# BIO4 (Dethiobiotin synthetase) in Saccharomyces cerevisiae [P53630]

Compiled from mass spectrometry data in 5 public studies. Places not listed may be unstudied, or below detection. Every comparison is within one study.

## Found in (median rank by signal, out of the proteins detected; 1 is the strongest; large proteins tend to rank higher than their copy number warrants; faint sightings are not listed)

- colonies  rank 270 of 2500 (1 study)

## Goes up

- PMR1 deletion vs wild type [Saccharomyces cerevisiae cells grown on synthetic minimal glucose medium for 24 h]: 1.4x (n=3)
- ethanol vs glucose as carbon source, wild type [Saccharomyces cerevisiae cells]: quantified only in WT ethanol (n=4)

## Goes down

- oleate vs glucose as carbon source [whole cells of Saccharomyces cerevisiae strain BY4741]: 12x (n=4)

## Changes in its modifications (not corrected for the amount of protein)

- S50 phosphorylation (P53630): 8 days of starvation vs exponential growth, both untreated [Saccharomyces cerevisiae cells grown in SD medium]: quantified only in day 8 untreated (n=3)